**Homo sapiens LINC00479 (Putative uncharacterized protein encoded by LINC00479)**

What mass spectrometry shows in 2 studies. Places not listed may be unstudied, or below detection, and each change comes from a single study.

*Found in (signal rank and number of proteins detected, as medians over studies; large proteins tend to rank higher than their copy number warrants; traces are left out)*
• Jurkat cells  #5100 of 7700 (1 study)

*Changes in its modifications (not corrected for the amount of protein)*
• T117 phosphorylation (Q96M42): 4 days vs 0 min of differentiation — human pluripotent stem cells differentiating into cerebral organoids — 1.4x higher (n=4)
• T117 phosphorylation (Q96M42): 8 days vs 0 min of differentiation — human pluripotent stem cells differentiating into cerebral organoids — 1.4x higher (n=4)